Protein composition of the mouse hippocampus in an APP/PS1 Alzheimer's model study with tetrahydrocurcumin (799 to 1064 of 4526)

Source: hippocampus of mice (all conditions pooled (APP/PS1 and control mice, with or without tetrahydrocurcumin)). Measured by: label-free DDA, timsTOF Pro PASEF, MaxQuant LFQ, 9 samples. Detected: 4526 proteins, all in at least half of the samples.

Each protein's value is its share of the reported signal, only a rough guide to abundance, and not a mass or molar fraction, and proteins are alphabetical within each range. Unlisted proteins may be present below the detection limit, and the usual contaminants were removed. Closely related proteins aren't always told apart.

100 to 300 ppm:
- Abracl
- Acaa1a/Acaa1b
- Acad9
- Acadvl
- Aco1
- Acot9/Acot10
- Actc1
- Adh5
- Adss2
- Afdn
- Agps
- Ahcyl2
- Ahsa1
- Aifm1
- Ak5
- Akr1b1
- Aldh9a1
- Appl1
- Arhgap35
- Arhgap39
- Arpc3
- Arpc4
- Arpc5
- Atcay
- Atl1
- Atp1b2
- Atp2b4
- Atp6v0c
- Atp6v1e1
- Atxn10
- Bag6
- Bdh1
- Brsk1
- Bsg
- C2cd2l
- Cacna1e
- Cacna2d3
- Cadm4
- Camk2d
- Camk2g
- Cd9
- Celf2
- Chchd3
- Chl1
- Chordc1
- Clic4
- Clvs2
- Cmpk2
- Copa
- Copb1
- Cops2
- Coro1c
- Coro7
- Cox6c
- Cplx2
- Cpne4
- Cpne7
- Cryab
- Cse1l
- Csnk2b
- Cspg5
- Cstb
- Cul2
- Cul3
- Cul5
- Ddx5
- Dhx15
- Dlg1
- Dlgap3
- Dmtn
- Dnaja2
- Dock4
- Dpp10
- Dync1i1
- Dync1i2
- Dync1li2
- Dynll1
- Eef1b
- Eftud2
- Eif3a
- Elmo2
- Ephx1
- Epm2aip1
- Epn1
- Eps15l1
- Erc2
- Exoc4
- Exog
- Ezr
- Faah
- Fahd2a
- Farp1
- Farsa
- Fech
- Fkbp4
- Flna
- G3bp2
- Gart
- Ggt7
- Gk
- Glrx3
- Gna11
- Gna13
- Gng4
- Gpd1
- Grb2
- Grhpr
- Gripap1
- Grm3
- Gsk3a
- Gsn
- Gsr
- Hadhb
- Hdlbp
- Hgs
- Hibadh
- Hmox2
- Hnrnpab
- Hnrnpll
- Homer1
- Hspa12b
- Hspg2
- Ilf3
- Impa1
- Inpp1
- Inpp4a
- Isoc2a
- Ivd
- Kalrn
- Kiaa0513
- Kpna4
- Lmnb2
- Macroh2a1
- Maoa
- Map4
- Mapre2
- Mapre3
- Mars1
- Mat2a
- Mfn2
- Mgst3
- Mif
- Mink1
- Mlf2
- Mpi
- Myh11
- Myh14
- Myo1d
- Naca
- Nampt
- Naxd
- Ncald
- Ndrg1
- Ndrg3
- Ndufb11
- Nebl
- Necab2
- Nf1
- Nipsnap1
- Nisch
- Nlgn2
- Nmt1
- Nos1
- Npm1
- Nptx1
- Nptxr
- Nrp1
- Nrxn1
- Nrxn3
- Nsfl1c
- Nudt3
- Nup93
- Ociad1
- Oga
- Pacs1
- Pccb
- Pck2
- Pcyox1
- Pex5l
- Pfn1
- Pgd
- Phactr1
- Pip4k2c
- Pitpnm2
- Plaa
- Plch2
- Plpbp
- Plppr4
- Plxnb1
- Ppfia2
- Ppme1
- Ppp1cc
- Ppp1r7
- Ppp2cb
- Ppp2r5c
- Ppp2r5e
- Prdx3
- Prkar2b
- Prpf40a
- Prpf8
- Prps2
- Psma1
- Psmb4
- Psmc3
- Psmd3
- Psmd6
- Pspc1
- Ptges2
- Ptpa
- Ptpra
- Ptprz1
- Rab11b/Rab11a
- Rab3gap1
- Rab5a
- Rap1a
- Rap1gap
- Rap2a
- Rap2b
- Rars1
- Rhog
- Rpl3
- Rpl5
- Rplp0
- Rplp1
- Rps2
- Rps3
- Rps4x
- Rtcb
- Sdhb
- Sec13
- Sec22b
- Septin2
- Septin4
- Septin9
- Sfxn1
- Sgsm1
- Shank2
- Sipa1l1
- Slc6a11
- Slc6a17
- Snrnp200
- Srgap2
- Stam
- Sugt1
- Syt2
- Taldo1
- Tars1
- Tnks1bp1
- Tpd52l2
- U2af2
- Ubxn6
- Uchl3/Uchl4
- Upf1
- Vamp1
- Vamp2
- Vcpip1
- Vps13a
- Vps26b
- Vps33b
- Vps45
- Vps50
- Wdr37
- Wdr47
- Xpo1
- Xpo7
- Ywhab